## Pseudomonas aeruginosa PA0922, Transcriptional regulator [Q9I535]

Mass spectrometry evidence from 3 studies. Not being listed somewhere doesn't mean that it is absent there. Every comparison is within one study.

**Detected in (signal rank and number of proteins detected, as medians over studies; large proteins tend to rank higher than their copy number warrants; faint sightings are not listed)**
cultured cells  rank 2500 of 4000 (2 studies, 2300 to 2800)

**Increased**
oxaborole-resistant mutant 10 vs wild type, in Pseudomonas aeruginosa cultured in LB medium to early stationary phase: 2× (n=4)
oxaborole-resistant mutant 11 vs wild type, in Pseudomonas aeruginosa cultured in LB medium to early stationary phase: 2.2× (n=4)